## Negative-mode water-soluble metabolites in human prostate cancer tissue

Frozen prostate cancer tissue was extracted, and its aqueous fraction was analysed by targeted HILIC triple-quadrupole mass spectrometry in negative ion mode. The targets are mainly anionic intermediates of central carbon metabolism. Each tumour had a matched sample of benign adjacent tissue.

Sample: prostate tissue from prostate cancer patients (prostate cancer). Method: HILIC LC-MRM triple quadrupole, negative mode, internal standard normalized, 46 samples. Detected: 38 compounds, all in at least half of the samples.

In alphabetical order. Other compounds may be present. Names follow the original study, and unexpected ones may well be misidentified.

* 1,3-Bisphosphoglyceric acid
* 2,3-Dihydroxybenzoic acid
* 2-Oxoglutaric acid
* 3-Phosphoglyceric acid
* 4-Aminobenzoic acid
* 6-Phosphogluconic acid
* Anthranilic acid
* ATP
* Cholesterol sulfate
* dGDP
* Dihydroorotic acid
* Farnesyl diphosphate
* Fructose 6-phosphate
* Fumaric acid
* Glucose 6-phosphate
* Glucuronic acid
* Glutathione disulfide
* Glycerol 3-phosphate
* Hexose phosphate
* Hydroxyisocaproic acid
* Inosine
* Lactic acid
* Malic acid
* Malonic acid
* Maltose
* Maltotetraose
* N-Acetylaspartic acid
* Octulose monophosphate
* Phosphoenolpyruvic acid
* Ribose 5-phosphate
* Sedoheptulose 1,7-bisphosphate
* Succinic acid
* Taurine
* UDP-glucose
* UDP-glucuronic acid
* UDP-N-acetylglucosamine
* Uric acid
* Uridine

The panel spans glycolysis, the pentose phosphate pathway, citric acid cycle acids, nucleotide sugars, glutathione disulfide and taurine.